PE 18:0_22:2

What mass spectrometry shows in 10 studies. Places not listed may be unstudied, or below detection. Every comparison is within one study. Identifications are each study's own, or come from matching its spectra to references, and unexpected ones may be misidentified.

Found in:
  K562 cells (Homo sapiens) [1 study]
  iPSC-derived cardiomyocytes (Homo sapiens) [1 study]
  blood plasma (Homo sapiens) [1 study]
  MCF-7 cells (Homo sapiens) [1 study]
  T-47D cells (Homo sapiens) [1 study]
  A549 cells (Homo sapiens) [1 study]
  Hep3B cells (Homo sapiens) [1 study]
  brain (Mesocricetus auratus) [1 study]
  bone marrow-derived macrophages (Mus musculus) [1 study]
  embryonic fibroblasts (Mus musculus) [1 study]

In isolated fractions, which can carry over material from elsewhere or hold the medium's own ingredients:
  skeletal muscle, mitochondria (Mus musculus) [1 study]

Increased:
  TLR4 ligand (48 h) vs untreated, in bone marrow-derived macrophages from male C57BL/6J mice: 1.5× (n=4)
  TLR2 ligand (48 h) vs no ligand, both preloaded with acetylated LDL, in bone marrow-derived macrophages from male C57BL/6J mice: 1.6× (n=4)
  TLR7 ligand (48 h) vs no ligand, both preloaded with acetylated LDL, in bone marrow-derived macrophages from male C57BL/6J mice: 1.7× (n=4)
  TLR9 ligand (48 h) vs no ligand, both preloaded with acetylated LDL, in bone marrow-derived macrophages from male C57BL/6J mice: 1.6× (n=4)
  TLR4 ligand (48 h) vs untreated, in bone marrow-derived macrophages differentiated in culture from C57BL/6J mice: 2× (n=4)
  TLR7 ligand (48 h) vs untreated, in bone marrow-derived macrophages differentiated in culture from C57BL/6J mice: 1.8× (n=4)
  TLR4 ligand (48 h) vs untreated, in bone marrow-derived macrophages from C57BL/6J mice: 1.5× (n=4)
  TLR4 ligand (48 h) vs untreated, in MyD88 knockout, in bone marrow-derived macrophages from C57BL/6J mice: 1.6× (n=4)
  interferon-gamma vs untreated, in bone marrow-derived macrophages from C57BL/6J mice, wild-type: 1.5× (n=4)
  TLR3 ligand vs untreated, in bone marrow-derived macrophages from C57BL/6J mice, wild-type: 1.6× (n=4)
  TLR4 ligand plus interferon-gamma vs untreated, in bone marrow-derived macrophages from C57BL/6J mice, wild-type: 1.6× (n=4)
  interferon-gamma vs untreated, in IFNAR knockout cells, in bone marrow-derived macrophages from C57BL/6J mice, IFNAR knockout: 1.7× (n=4)
  palbociclib (200 nM, 7 days) vs DMSO, in human MCF-7 breast cancer cells: 1.6× (n=4)